Phosphatidylinositol glycan anchor biosynthesis, class O (Pigo) in Rattus norvegicus

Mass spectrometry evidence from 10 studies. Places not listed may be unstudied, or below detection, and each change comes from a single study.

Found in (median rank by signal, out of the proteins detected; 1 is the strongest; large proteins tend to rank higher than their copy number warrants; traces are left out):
  INS-1E cells | #1600 of 10000 (1 study)
  prostate | #2400 of 3900 (1 study)
  R28 cells | #2700 of 4200 (1 study)
  submandibular gland | #2800 of 4700 (1 study)
  neurointermediate lobe of pituitary | #4000 of 7800 (1 study)
  kidney tubules | #3900 of 5900 (1 study)
  hippocampus | #5000 of 8500 (2 studies, 4000 to 5900)
  heart primordium | #4600 of 7200 (1 study)
  primitive heart tube | #4800 of 7100 (1 study)

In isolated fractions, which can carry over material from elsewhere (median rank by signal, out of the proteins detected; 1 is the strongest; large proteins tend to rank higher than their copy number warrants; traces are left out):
  INS-1E cells, membranes | #780 of 9300 (1 study)
  INS-1E cells, nucleus | #2500 of 9300 (1 study)

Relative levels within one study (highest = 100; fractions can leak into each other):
  fractions of INS-1E cells: membranes 100, whole 41, nucleus 22

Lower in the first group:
  7-day myotubes vs undifferentiated myoblasts, in membrane-enriched fraction of rat L6 myoblast cell line differentiated into myotubes: 1.5x (n=3)

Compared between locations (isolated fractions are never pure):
  membrane fraction vs total lysate, in Rattus norvegicus INS-1E cells: 2x higher (n=3)
  nucleus vs total lysate, in Rattus norvegicus INS-1E cells: 1.8x lower (n=3)